**rpp0 Large ribosomal subunit protein uL10 in Schizosaccharomyces pombe**

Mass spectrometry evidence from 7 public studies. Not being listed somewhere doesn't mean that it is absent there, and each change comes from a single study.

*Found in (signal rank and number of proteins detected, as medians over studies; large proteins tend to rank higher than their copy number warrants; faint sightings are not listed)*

cultured cells; rank 120 of 1800 (4 studies, 61 to 310)

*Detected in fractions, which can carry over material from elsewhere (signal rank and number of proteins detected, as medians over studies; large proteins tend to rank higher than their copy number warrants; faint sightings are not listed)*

cultured cells, culture medium; rank 200 of 2800 (1 study)

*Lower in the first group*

Schizosaccharomyces pombe whole-cell lysates; phosphate-free medium for 8 h vs before starvation: 2.4-fold
Schizosaccharomyces pombe whole-cell lysates; phosphate-free medium for 12 h vs before starvation: 2.8-fold
Schizosaccharomyces pombe whole-cell lysates; phosphate-free medium for 24 h vs before starvation: 4.4-fold

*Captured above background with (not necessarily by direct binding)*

anti-GFP pull-downs from fission yeast cells; Hap2-GFP pull-down vs untagged control: 2.6-fold (n=3)